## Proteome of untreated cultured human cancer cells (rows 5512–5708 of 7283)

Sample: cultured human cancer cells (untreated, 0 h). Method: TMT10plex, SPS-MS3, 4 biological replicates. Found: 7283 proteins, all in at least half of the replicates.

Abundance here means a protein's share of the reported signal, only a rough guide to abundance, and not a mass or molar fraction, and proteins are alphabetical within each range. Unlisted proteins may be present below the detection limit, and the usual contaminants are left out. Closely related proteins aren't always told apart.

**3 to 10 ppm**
  ACAD10 Acyl-CoA dehydrogenase family member 10
  ADARB1 Double-stranded RNA-specific editase 1
  AHNAK2 Protein AHNAK2
  AKTIP AKT-interacting protein
  ALKBH8 tRNA (carboxymethyluridine(34)-5-O)-methyltransferase ALKBH8
  ANKRD50 Ankyrin repeat domain-containing protein 50
  ANKRD54 Ankyrin repeat domain-containing protein 54
  AP1S1 AP-1 complex subunit sigma-1A
  AP4S1 AP-4 complex subunit sigma-1
  APPL2 DCC-interacting protein 13-beta
  ARL13B ADP-ribosylation factor-like protein 13B
  ARL15 ADP-ribosylation factor-like protein 15
  ATG3 Ubiquitin-like-conjugating enzyme ATG3
  ATXN7L2 Ataxin-7-like protein 2
  BBLN Bublin coiled-coil protein
  BCL2L2 Bcl-2-like protein 2
  BET1L BET1-like protein
  BMPR2 Bone morphogenetic protein receptor type-2
  CAMKK1 Calcium/calmodulin-dependent protein kinase kinase 1
  CAMLG Guided entry of tail-anchored proteins factor CAMLG
  CARD16 Caspase recruitment domain-containing protein 16
  CARD8 Caspase recruitment domain-containing protein 8
  CASP8AP2 CASP8-associated protein 2
  CBARP Voltage-dependent calcium channel beta subunit-associated regulatory protein
  CCND2 G1/S-specific cyclin-D2
  CD59 CD59 glycoprotein
  CDC23 Cell division cycle protein 23 homolog
  CDK7 Cyclin-dependent kinase 7
  CECR2 Chromatin remodeling regulator CECR2
  CENPO Centromere protein O
  CHN1 N-chimaerin
  CHRAC1 Chromatin accessibility complex protein 1
  CINP Cyclin-dependent kinase 2-interacting protein
  CNNM3 Metal transporter CNNM3
  COL1A1 Collagen alpha-1(I) chain
  COL6A2 Collagen alpha-2(VI) chain
  CRIP2 Cysteine-rich protein 2
  CSNK1D Casein kinase I isoform delta
  CTU2 Cytoplasmic tRNA 2-thiolation protein 2
  CYB5R3 NADH-cytochrome b5 reductase 3
  CYP20A1 Cytochrome P450 20A1
  DALRD3 DALR anticodon-binding domain-containing protein 3
  DCP2 m7GpppN-mRNA hydrolase
  DROSHA Ribonuclease 3
  DSCC1 Sister chromatid cohesion protein DCC1
  EHD3 EH domain-containing protein 3
  ENDOD1 Endonuclease domain-containing 1 protein
  ETNK1 Ethanolamine kinase 1
  EVI5L EVI5-like protein
  EXOSC5 Exosome complex component RRP46
  FANCE Fanconi anemia group E protein
  FBXO11 F-box only protein 11
  FEM1B Protein fem-1 homolog B
  FOXJ2 Forkhead box protein J2
  FOXP4 Forkhead box protein P4
  FSTL1 Follistatin-related protein 1
  GALM Galactose mutarotase
  GAS2L1 GAS2-like protein 1
  GDE1 Glycerophosphodiester phosphodiesterase 1
  GGT1/GGT3P/GGT2P Glutathione hydrolase 1 proenzyme
  GLT8D2 Glycosyltransferase 8 domain-containing protein 2
  GMEB2 Glucocorticoid modulatory element-binding protein 2
  GNB4 Guanine nucleotide-binding protein subunit beta-4
  GPAT4 Glycerol-3-phosphate acyltransferase 4
  GTF2H3 General transcription factor IIH subunit 3
  GTPBP8 GTP-binding protein 8
  HELZ2 3'-5' exoribonuclease HELZ2
  HEMK2 Methyltransferase HEMK2
  HEXA Beta-hexosaminidase subunit alpha
  HIGD2A HIG1 domain family member 2A, mitochondrial
  HMCES Abasic site processing protein HMCES
  HPS5 BLOC-2 complex member HPS5
  HS1BP3 HCLS1-binding protein 3
  HSP90AB4P Putative heat shock protein HSP 90-beta 4
  HYPK Huntingtin-interacting protein K
  IBA57 Iron-sulfur cluster assembly factor IBA57, mitochondrial
  IFIT3 Interferon-induced protein with tetratricopeptide repeats 3
  IFT46 Intraflagellar transport protein 46 homolog
  IFT57 Intraflagellar transport protein 57 homolog
  IFT88 Intraflagellar transport protein 88 homolog
  INAVA Innate immunity activator protein
  INO80E INO80 complex subunit E
  JAGN1 Protein jagunal homolog 1
  KAT14 Cysteine-rich protein 2-binding protein
  KATNB1 Katanin p80 WD40 repeat-containing subunit B1
  KBTBD7 Kelch repeat and BTB domain-containing protein 7
  KCTD9 BTB/POZ domain-containing protein KCTD9
  KDM2B Lysine-specific demethylase 2B
  KDM4B Lysine-specific demethylase 4B
  KIF13B Kinesin-like protein KIF13B
  KIRREL1 Kin of IRRE-like protein 1
  KLHL22 Kelch-like protein 22
  L3HYPDH Trans-3-hydroxy-L-proline dehydratase
  LIG4 DNA ligase 4
  LMOD1 Leiomodin-1
  LRCH4 Leucine-rich repeat and calponin homology domain-containing protein 4
  LXN Latexin
  LYN Tyrosine-protein kinase Lyn
  MACO1 Macoilin
  MIS12 Protein MIS12 homolog
  MITD1 MIT domain-containing protein 1
  MRGBP MRG/MORF4L-binding protein
  MRPL42 Large ribosomal subunit protein mL42
  MTBP Mdm2-binding protein
  MYC Myc proto-oncogene protein
  MYSM1 Deubiquitinase MYSM1
  NCOA4 Nuclear receptor coactivator 4
  NCS1 Neuronal calcium sensor 1
  NDUFA11 NADH dehydrogenase [ubiquinone] 1 alpha subcomplex subunit 11
  NDUFV3 NADH dehydrogenase [ubiquinone] flavoprotein 3, mitochondrial
  NKAPD1 Uncharacterized protein NKAPD1
  NUDCD2 NudC domain-containing protein 2
  NUFIP1 FMR1-interacting protein NUFIP1
  ODC1 Ornithine decarboxylase
  ONECUT2/ONECUT3 One cut domain family member 2
  OPA3 Optic atrophy 3 protein
  P3H4 Endoplasmic reticulum protein SC65
  PAIP1 Polyadenylate-binding protein-interacting protein 1
  PALD1 Paladin
  PCYOX1 Prenylcysteine oxidase 1
  PCYT1B Choline-phosphate cytidylyltransferase B
  PDE4DIP Phosphodiesterase 4D interacting protein
  PDGFRA Platelet-derived growth factor receptor alpha
  PDK1 [Pyruvate dehydrogenase (acetyl-transferring)] kinase isozyme 1, mitochondrial
  PGGHG Protein-glucosylgalactosylhydroxylysine glucosidase
  PHAF1 Phagosome assembly factor 1
  PIAS1 E3 SUMO-protein ligase PIAS1
  PLEKHA8/PLEKHA8P1 Pleckstrin homology domain-containing family A member 8
  POU1F1 Pituitary-specific positive transcription factor 1
  PPP1R3D Protein phosphatase 1 regulatory subunit 3D
  PPP3R1 Calcineurin subunit B type 1
  PRICKLE3 Prickle planar cell polarity protein 3
  PRPF38A Pre-mRNA-splicing factor 38A
  PTCD2 Pentatricopeptide repeat-containing protein 2, mitochondrial
  RAD17 Cell cycle checkpoint protein RAD17
  RASSF8 Ras association domain-containing protein 8
  RHPN2 Rhophilin-2
  RICTOR Rapamycin-insensitive companion of mTOR
  RMC1 Regulator of MON1-CCZ1 complex
  RNF10 E3 ubiquitin-protein ligase RNF10
  RWDD4 RWD domain-containing protein 4
  SAT2 Thialysine N-epsilon-acetyltransferase
  SCAMP2 Secretory carrier-associated membrane protein 2
  SDCCAG8 Serologically defined colon cancer antigen 8
  SDHAF3 Succinate dehydrogenase assembly factor 3, mitochondrial
  SEC61A1 Protein transport protein Sec61 subunit alpha isoform 1
  SECISBP2L Selenocysteine insertion sequence-binding protein 2-like
  SFXN3 Sideroflexin-3
  SGPP1 Sphingosine-1-phosphate phosphatase 1
  SH3BGRL3 SH3 domain-binding glutamic acid-rich-like protein 3
  SHFL Shiftless antiviral inhibitor of ribosomal frameshifting protein
  SIRT2 NAD-dependent protein deacetylase sirtuin-2
  SKA2 Spindle and kinetochore-associated protein 2
  SKI Ski oncogene
  SLC43A1 Large neutral amino acids transporter small subunit 3
  SMAD5 Mothers against decapentaplegic homolog 5
  SNAP47 Synaptosomal-associated protein 47
  SNX30 Sorting nexin-30
  SPDL1 Protein Spindly
  STXBP4 Syntaxin-binding protein 4
  TBC1D23 TBC1 domain family member 23
  TENT4A Terminal nucleotidyltransferase 4A
  TET2 Methylcytosine dioxygenase TET2
  TEX2 Testis-expressed protein 2
  TFE3 Transcription factor E3
  TGIF1 Homeobox protein TGIF1
  THY1 Thy-1 membrane glycoprotein
  TIMM17A Mitochondrial import inner membrane translocase subunit Tim17-A
  TM9SF3 Transmembrane 9 superfamily member 3
  TMED3 Transmembrane emp24 domain-containing protein 3
  TOM1L2 TOM1-like protein 2
  TOMM6 Mitochondrial import receptor subunit TOM6 homolog
  TP53RK EKC/KEOPS complex subunit TP53RK
  TPRN Taperin
  TRAF3IP1 TRAF3-interacting protein 1
  TRIM41 E3 ubiquitin-protein ligase TRIM41
  TSC22D2 TSC22 domain family protein 2
  TSR2 Pre-rRNA-processing protein TSR2 homolog
  UNC119B Protein unc-119 homolog B
  USE1 Vesicle transport protein USE1
  USP37 Ubiquitin carboxyl-terminal hydrolase 37
  WDCP WD repeat and coiled-coil-containing protein
  WDR62 WD repeat-containing protein 62
  WDSUB1 WD repeat, SAM and U-box domain-containing protein 1
  WFS1 Wolframin
  WNK2 Serine/threonine-protein kinase WNK2
  XXYLT1 Xyloside xylosyltransferase 1
  ZBTB21 Zinc finger and BTB domain-containing protein 21
  ZCCHC2 Zinc finger CCHC domain-containing protein 2
  ZCRB1 Zinc finger CCHC-type and RNA-binding motif-containing protein 1
  ZNF114 Zinc finger protein 114
  ZNF286A Zinc finger protein 286A
  ZNF358 Zinc finger protein 358
  ZNF483 Zinc finger protein 483
  ZNF562 Zinc finger protein 562
  ZNF646 Zinc finger protein 646
  ZNF7 Zinc finger protein 7